I79_013899 (mRNA cap guanine-N7 methyltransferase) in Cricetulus griseus [G3HSQ5]

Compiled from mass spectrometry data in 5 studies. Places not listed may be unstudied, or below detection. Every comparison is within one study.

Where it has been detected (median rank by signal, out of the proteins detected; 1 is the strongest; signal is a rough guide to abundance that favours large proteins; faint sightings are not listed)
V79 cells: #640 of 2200 (1 study)
CHO cells: #560 of 1100 (1 study)
CHO-K1 cells: #1200 of 4400 (3 studies, 1100 to 1900)
CHO-K1GS cells: #2300 of 4700 (1 study)